# Ceacam10, Cell adhesion molecule CEACAM10 in Mus musculus

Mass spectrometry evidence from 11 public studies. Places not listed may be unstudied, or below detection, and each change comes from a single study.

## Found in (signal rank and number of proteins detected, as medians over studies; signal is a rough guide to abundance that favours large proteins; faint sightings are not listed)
- seminal vesicle fluid; no. 13 of 530 (2 studies, 12 to 14)
- urine; no. 300 of 2000 (1 study)
- prostate; no. 620 of 3100 (2 studies, 330 to 920)
- cardiomyocytes; no. 480 of 910 (1 study)
- sperm; no. 1700 of 4200 (3 studies, 450 to 1800)

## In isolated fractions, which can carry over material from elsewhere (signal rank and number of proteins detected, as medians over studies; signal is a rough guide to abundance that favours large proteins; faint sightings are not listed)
- prostate dorsolateral lobe, extracellular matrix; no. 17 of 1200 (1 study)

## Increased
- wild-type Citrobacter rodentium infection vs uninfected — intestinal epithelial cells isolated from the colon of mice — 1.7-fold (n=2)